Title: Pyrococcus furiosus PF1883 – small heat shock protein

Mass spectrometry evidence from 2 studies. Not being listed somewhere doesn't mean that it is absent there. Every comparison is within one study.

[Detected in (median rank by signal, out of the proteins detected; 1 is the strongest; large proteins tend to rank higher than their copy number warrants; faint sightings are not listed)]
cultured cells; #200 of 780 (2 studies, 190 to 220)

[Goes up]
severe heat shock (1 h) vs control, in Pyrococcus furiosus DSM 3638 cells: 3.7x (n=2)
severe heat shock (2 h) vs control, in Pyrococcus furiosus DSM 3638 cells: 6.4x (n=2)
severe heat shock (3 h) vs control, in Pyrococcus furiosus DSM 3638 cells: 8.2x (n=2)